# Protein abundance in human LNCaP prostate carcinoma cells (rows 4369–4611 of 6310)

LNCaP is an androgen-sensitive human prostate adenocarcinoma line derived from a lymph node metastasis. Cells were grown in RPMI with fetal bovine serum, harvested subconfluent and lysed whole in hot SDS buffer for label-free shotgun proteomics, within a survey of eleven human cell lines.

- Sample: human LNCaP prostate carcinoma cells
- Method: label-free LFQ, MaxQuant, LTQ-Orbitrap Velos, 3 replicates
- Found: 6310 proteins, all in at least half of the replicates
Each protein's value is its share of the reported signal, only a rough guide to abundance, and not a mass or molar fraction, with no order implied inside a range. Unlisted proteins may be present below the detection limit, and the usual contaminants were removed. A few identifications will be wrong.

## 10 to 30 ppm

| gene name | protein name |
| --- | --- |
| AAMP | Angio-associated migratory cell protein |
| ABHD16A | Phosphatidylserine lipase ABHD16A |
| ABHD6 | Monoacylglycerol lipase ABHD6 |
| ACTR10 | Actin-related protein 10 |
| AGAP3 | Arf-GAP with GTPase, ANK repeat and PH domain-containing protein 3 |
| AGO3 | Protein argonaute-3 |
| ANAPC2 | Anaphase-promoting complex subunit 2 |
| ANAPC4 | Anaphase-promoting complex subunit 4 |
| ARAP2 | Arf-GAP with Rho-GAP domain, ANK repeat and PH domain-containing protein 2 |
| ARMC1 | Armadillo repeat-containing protein 1 |
| ARMH3 | Armadillo-like helical domain-containing protein 3 |
| ARRB1 | Beta-arrestin-1 |
| ASAP1 | Arf-GAP with SH3 domain, ANK repeat and PH domain-containing protein 1 |
| ASRGL1 | Isoaspartyl peptidase/L-asparaginase |
| ATG16L1 | Autophagy-related protein 16-1 |
| ATP5IF1 | ATPase inhibitor, mitochondrial |
| ATP9B | Probable phospholipid-transporting ATPase IIB |
| B3GLCT | Beta-1,3-glucosyltransferase |
| B4DDJ2 | cDNA FLJ59459, highly similar to WW domain-binding protein 2 |
| B4DRA4 | Protein CUSTOS |
| B4E238 | cDNA FLJ59606, highly similar to Protein regulator of cytokinesis 1 |
| BAG1 | BAG family molecular chaperone regulator 1 |
| BAK1 | Bcl-2 homologous antagonist/killer |
| BAZ2A | Bromodomain adjacent to zinc finger domain protein 2A |
| BCAM | Basal cell adhesion molecule |
| BCL2L1 | Bcl-2-like protein 1 |
| BCOR | BCL-6 corepressor |
| BET1 | BET1 homolog |
| BMI1 | Polycomb complex protein BMI-1 |
| BOLA1 | BolA-like protein 1 |
| BRAP | BRCA1-associated protein |
| CADM4 | Cell adhesion molecule 4 |
| CALCOCO2 | Calcium-binding and coiled-coil domain-containing protein 2 |
| CAMSAP1 | Calmodulin-regulated spectrin-associated protein 1 |
| CAP2 | Adenylyl cyclase-associated protein 2 |
| CARMIL1 | F-actin-uncapping protein LRRC16A |
| CARNMT1 | Carnosine N-methyltransferase |
| CASZ1 | Zinc finger protein castor homolog 1 |
| CBR3 | Carbonyl reductase [NADPH] 3 |
| CBX4 | E3 SUMO-protein ligase CBX4 |
| CDK16 | Cyclin-dependent kinase 16 |
| CDK7 | Cyclin-dependent kinase 7 |
| CDKN2A/CDKN2B | Cyclin-dependent kinase inhibitor 2A |
| CDS2 | Phosphatidate cytidylyltransferase 2 |
| CES2 | Cocaine esterase |
| CFAP298 | Cilia- and flagella-associated protein 298 |
| CHCHD1 | Small ribosomal subunit protein mS37 |
| CHM | Rab proteins geranylgeranyltransferase component A 1 |
| CHTF18 | Chromosome transmission fidelity protein 18 homolog |
| CINP | Cyclin-dependent kinase 2-interacting protein |
| CLK4 | Dual specificity protein kinase CLK4 |
| CNST | Consortin |
| COMMD5 | COMM domain-containing protein 5 |
| COMTD1 | Catechol O-methyltransferase domain-containing protein 1 |
| COQ6 | Ubiquinone biosynthesis monooxygenase COQ6, mitochondrial |
| CREBBP | CREB-binding protein |
| CRELD1 | Protein disulfide isomerase CRELD1 |
| CTTNBP2NL | CTTNBP2 N-terminal-like protein |
| DDAH2 | Putative hydrolase DDAH2 |
| DENND4A | C-myc promoter-binding protein |
| DHRS13 | Dehydrogenase/reductase SDR family member 13 |
| DHRS7B | Dehydrogenase/reductase SDR family member 7B |
| DHX33 | ATP-dependent RNA helicase DHX33 |
| DNAJC25 | DnaJ homolog subfamily C member 25 |
| DNTTIP1 | Deoxynucleotidyltransferase terminal-interacting protein 1 |
| DOP1B | Protein DOP1B |
| DSCC1 | Sister chromatid cohesion protein DCC1 |
| DST | Dystonin |
| DTD1 | D-aminoacyl-tRNA deacylase 1 |
| ELOA | Elongin-A |
| EMSY | BRCA2-interacting transcriptional repressor EMSY |
| ERI1 | 3'-5' exoribonuclease 1 |
| EZH2 | Histone-lysine N-methyltransferase EZH2 |
| FBXL17 | F-box/LRR-repeat protein 17 |
| FBXW11 | F-box/WD repeat-containing protein 11 |
| FNBP1L | Formin-binding protein 1-like |
| FTSJ1 | tRNA (cytidine(32)/guanosine(34)-2'-O)-methyltransferase |
| GCFC2 | Intron Large complex component GCFC2 |
| GHDC | GH3 domain-containing protein |
| GLB1L2 | Beta-galactosidase-1-like protein 2 |
| GNAQ | Guanine nucleotide-binding protein G(q) subunit alpha |
| GPR108 | Protein GPR108 |
| GRPEL2 | GrpE protein homolog 2, mitochondrial |
| GTF2A1 | Transcription initiation factor IIA subunit 1 |
| GTF2B | Transcription initiation factor IIB |
| HERPUD1 | Homocysteine-responsive endoplasmic reticulum-resident ubiquitin-like domain member 1 protein |
| HMG20A | High mobility group protein 20A |
| HMGA1 | High mobility group protein HMG-I/HMG-Y |
| HMGXB4 | HMG domain-containing protein 4 |
| HPRT1 | Hypoxanthine-guanine phosphoribosyltransferase |
| HPS3 | BLOC-2 complex member HPS3 |
| HSD17B11 | Estradiol 17-beta-dehydrogenase 11 |
| HTRA2 | Serine protease HTRA2, mitochondrial |
| IPO13 | Importin-13 |
| IRF3 | Interferon regulatory factor 3 |
| IRGQ | Immunity-related GTPase family Q protein |
| ITM2B | Integral membrane protein 2B |
| KATNA1 | Katanin p60 ATPase-containing subunit A1 |
| KIAA0586 | Protein TALPID3 |
| KIF5C | Kinesin heavy chain isoform 5C |
| LAD1 | Ladinin-1 |
| LIN9 | Protein lin-9 homolog |
| LLGL2 | LLGL scribble cell polarity complex component 2 |
| LRP6 | Low-density lipoprotein receptor-related protein 6 |
| LRRC57 | Leucine-rich repeat-containing protein 57 |
| LSM6 | U6 snRNA-associated Sm-like protein LSm6 |
| LYN | Tyrosine-protein kinase Lyn |
| M6PR | Cation-dependent mannose-6-phosphate receptor |
| MAP4K5 | Mitogen-activated protein kinase kinase kinase kinase 5 |
| MAP9 | Microtubule-associated protein 9 |
| MARK3 | MAP/microtubule affinity-regulating kinase 3 |
| MCF2L | Guanine nucleotide exchange factor DBS |
| MCUR1 | Mitochondrial calcium uniporter regulator 1 |
| MED12 | Mediator of RNA polymerase II transcription subunit 12 |
| MED16 | Mediator of RNA polymerase II transcription subunit 16 |
| MED4 | Mediator of RNA polymerase II transcription subunit 4 |
| MED9 | Mediator of RNA polymerase II transcription subunit 9 |
| METTL2B | tRNA N(3)-cytidine methyltransferase METTL2B |
| MICALL1 | MICAL-like protein 1 |
| MOCS2 | Molybdopterin synthase catalytic subunit |
| MRPL54 | Large ribosomal subunit protein mL54 |
| MRPS18C | Small ribosomal subunit protein bS18m |
| MSL1 | Male-specific lethal 1 homolog |
| MTCL2 | Microtubule cross-linking factor 2 |
| MTG1 | Mitochondrial ribosome-associated GTPase 1 |
| MTIF2 | Translation initiation factor IF-2, mitochondrial |
| NAA30 | N-alpha-acetyltransferase 30 |
| NAA40 | N-alpha-acetyltransferase 40 |
| NAGK | N-acetyl-D-glucosamine kinase |
| NAPB | Beta-soluble NSF attachment protein |
| NFAT5 | Nuclear factor of activated T-cells 5 |
| NFX1 | Transcriptional repressor NF-X1 |
| NFYC | Nuclear transcription factor Y subunit gamma |
| NPRL3 | GATOR1 complex protein NPRL3 |
| NRF1 | Nuclear respiratory factor 1 |
| OXNAD1 | Oxidoreductase NAD-binding domain-containing protein 1 |
| OXR1 | Oxidation resistance protein 1 |
| PACSIN3 | Protein kinase C and casein kinase substrate in neurons protein 3 |
| PALS1 | Protein PALS1 |
| PARP12 | Protein mono-ADP-ribosyltransferase PARP12 |
| PCF11 | Pre-mRNA cleavage complex 2 protein Pcf11 |
| PDCD2L | Programmed cell death protein 2-like |
| PDE4DIP | Myomegalin |
| PEX12 | Peroxisome assembly protein 12 |
| PFDN1 | Prefoldin subunit 1 |
| PHF1 | PHD finger protein 1 |
| PHKA2 | Phosphorylase b kinase regulatory subunit alpha, liver isoform |
| PIK3R1 | Phosphatidylinositol 3-kinase regulatory subunit alpha |
| PMS1 | PMS1 protein homolog 1 |
| PNMA2 | Paraneoplastic antigen Ma2 |
| POLR2J/POLR2J2/POLR2J3 | DNA-directed RNA polymerase II subunit RPB11-a |
| POM121C | Nuclear envelope pore membrane protein POM 121C |
| POMGNT2 | Protein O-linked-mannose beta-1,4-N-acetylglucosaminyltransferase 2 |
| PPM1F | Protein phosphatase 1F |
| PPP1R13L | RelA-associated inhibitor |
| PPP1R14B | Protein phosphatase 1 regulatory subunit 14B |
| PPP1R21 | Protein phosphatase 1 regulatory subunit 21 |
| PPP6R1 | Serine/threonine-protein phosphatase 6 regulatory subunit 1 |
| PRKCZ | Protein kinase C zeta type |
| PRPF18 | Pre-mRNA-splicing factor 18 |
| PTP4A2 | Protein tyrosine phosphatase type IVA 2 |
| RABGEF1 | Rab5 GDP/GTP exchange factor |
| RANBP9 | Ran-binding protein 9 |
| RB1CC1 | RB1-inducible coiled-coil protein 1 |
| RBM26 | RNA-binding protein 26 |
| RECQL5 | ATP-dependent DNA helicase Q5 |
| RIC8B | Chaperone Ric-8B |
| RNF123 | E3 ubiquitin-protein ligase RNF123 |
| RNF214 | RING finger protein 214 |
| RNF220 | E3 ubiquitin-protein ligase RNF220 |
| RNF31 | E3 ubiquitin-protein ligase RNF31 |
| ROMO1 | Reactive oxygen species modulator 1 |
| RPAIN | RPA-interacting protein |
| RPS19BP1 | Active regulator of SIRT1 |
| RRP15 | RRP15-like protein |
| SCARB1 | Scavenger receptor class B member 1 |
| SCML2 | Sex comb on midleg-like protein 2 |
| SEL1L3 | Protein sel-1 homolog 3 |
| SEPSECS | O-phosphoseryl-tRNA(Sec) selenium transferase |
| SGSM3 | Small G protein signaling modulator 3 |
| SH3BGRL3 | SH3 domain-binding glutamic acid-rich-like protein 3 |
| SHC1 | SHC-transforming protein 1 |
| SHPRH | E3 ubiquitin-protein ligase SHPRH |
| SHROOM2 | Protein Shroom2 |
| SLC12A4 | Solute carrier family 12 member 4 |
| SLC16A3 | Monocarboxylate transporter 4 |
| SLC39A10 | Zinc transporter ZIP10 |
| SLC9A7 | Sodium/hydrogen exchanger 7 |
| SMC6 | Structural maintenance of chromosomes protein 6 |
| SMYD5 | Protein-lysine N-trimethyltransferase SMYD5 |
| SNX27 | Sorting nexin-27 |
| SP3 | Transcription factor Sp3 |
| SPPL2B | Signal peptide peptidase-like 2B |
| STRIP1 | Striatin-interacting protein 1 |
| STX7 | Syntaxin-7 |
| SURF2 | Surfeit locus protein 2 |
| SUZ12 | Polycomb protein SUZ12 |
| SV2A | Synaptic vesicle glycoprotein 2A |
| SYNE3 | Nesprin-3 |
| SYNRG | Synergin gamma |
| TANC2 | Protein TANC2 |
| TAOK2 | Serine/threonine-protein kinase TAO2 |
| TAX1BP1 | Tax1-binding protein 1 |
| TCF20 | Transcription factor 20 |
| TCHP | Trichoplein keratin filament-binding protein |
| TCIRG1 | V-type proton ATPase 116 kDa subunit a 3 |
| TELO2 | Telomere length regulation protein TEL2 homolog |
| TENM3 | Teneurin-3 |
| THADA | tRNA (32-2'-O)-methyltransferase regulator THADA |
| TIMM17A | Mitochondrial import inner membrane translocase subunit Tim17-A |
| TMBIM1 | Protein lifeguard 3 |
| TMEM131 | Transmembrane protein 131 |
| TNRC6B | Trinucleotide repeat-containing gene 6B protein |
| TOE1 | Target of EGR1 protein 1 |
| TP53I3 | Quinone oxidoreductase PIG3 |
| TPT1 | Translationally-controlled tumor protein |
| TRAM1 | Translocating chain-associated membrane protein 1 |
| TRIM26 | Tripartite motif-containing protein 26 |
| TRIM36 | E3 ubiquitin-protein ligase TRIM36 |
| TRIP13 | Pachytene checkpoint protein 2 homolog |
| TRIP4 | Activating signal cointegrator 1 |
| TSC2 | Tuberin |
| TSEN54 | tRNA-splicing endonuclease subunit Sen54 |
| TTC5 | Tetratricopeptide repeat protein 5 |
| TUBGCP6 | Gamma-tubulin complex component 6 |
| TYW1/TYW1B | S-adenosyl-L-methionine-dependent tRNA 4-demethylwyosine synthase TYW1 |
| UBE2V2 | Ubiquitin-conjugating enzyme E2 variant 2 |
| UHRF1 | E3 ubiquitin-protein ligase UHRF1 |
| USP19 | Ubiquitin carboxyl-terminal hydrolase |
| USP22 | Ubiquitin carboxyl-terminal hydrolase 22 |
| UVSSA | UV-stimulated scaffold protein A |
| VIPAS39 | Spermatogenesis-defective protein 39 homolog |
| VPS26C | Vacuolar protein sorting-associated protein 26C |
| WDR6 | tRNA (34-2'-O)-methyltransferase regulator WDR6 |
| WDR7 | WD repeat-containing protein 7 |
| WIPI2 | WD repeat domain phosphoinositide-interacting protein 2 |
| YIPF3 | Protein YIPF3 |
| YOD1 | Ubiquitin thioesterase OTU1 |
| YY1 | Transcriptional repressor protein YY1 |
| ZDHHC13 | Palmitoyltransferase ZDHHC13 |
| ZNF593 | Zinc finger protein 593 |
| ZNHIT6 | Box C/D snoRNA protein 1 |
| ZYX | Zyxin |